# Rattus norvegicus Transmembrane protein 205 (Tmem205)

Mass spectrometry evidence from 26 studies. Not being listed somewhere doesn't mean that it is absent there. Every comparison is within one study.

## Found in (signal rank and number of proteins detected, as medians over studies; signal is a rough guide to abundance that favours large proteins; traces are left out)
- primary hepatocytes | rank 440 of 2200 (1 study)
- kidney tubules | rank 1100 of 5900 (1 study)
- blood | rank 600 of 1400 (1 study)
- spermatocytes | rank 1100 of 4300 (1 study)
- liver | rank 1100 of 3700 (5 studies, 430 to 2000)
- glomerulus | rank 1500 of 6200 (1 study)
- spermatids | rank 1200 of 4200 (1 study)
- trigeminal ganglion | rank 1700 of 4800 (1 study)
- hippocampus | rank 2400 of 8000 (3 studies, 2300 to 5900)
- Sertoli cells | rank 1900 of 4400 (1 study)
- kidney | rank 2500 of 7300 (3 studies, 1900 to 4000)
- testis | rank 2200 of 5600 (1 study)
- cerebellar white matter | rank 2500 of 4900 (1 study)
- heart | rank 2800 of 5500 (2 studies, 1300 to 4400)
- prostate | rank 2400 of 3900 (1 study)
- cerebellum molecular layer | rank 2900 of 5100 (1 study)
- INS-1E cells | rank 4300 of 10000 (1 study)
- spinal cord | rank 3900 of 6700 (2 studies, 3100 to 4800)
- NR8383 cells | rank 3700 of 6000 (1 study)
- lung | rank 3500 of 5100 (1 study)
- bone marrow mesenchymal stromal cells | rank 4200 of 7300 (1 study)

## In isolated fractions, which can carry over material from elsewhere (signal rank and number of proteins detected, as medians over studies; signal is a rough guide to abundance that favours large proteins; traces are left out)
- liver, microsomes | rank 270 of 5400 (1 study)
- INS-1E cells, membranes | rank 2500 of 9300 (1 study)

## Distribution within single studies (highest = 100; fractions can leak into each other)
- testis 100, kidney 82, lung 44
- fractions of INS-1E cells: membranes 100, whole 42, nucleus 20

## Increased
- liver of adult female Wistar rats | pregnancy (day 18 of gestation) vs non-pregnant | 1.8-fold (n=7)
- spinal cord of adult Sprague-Dawley rats | cryoapplication spinal cord injury site vs intact (15 h) | 1.7-fold (n=2)

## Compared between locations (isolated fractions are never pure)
- Rattus norvegicus INS-1E cells | membrane fraction vs total lysate | 1.9-fold higher (n=3)
- Rattus norvegicus INS-1E cells | nucleus vs total lysate | 2.2-fold lower (n=3)
- Rattus norvegicus | lung vs kidney | 2-fold lower (n=4)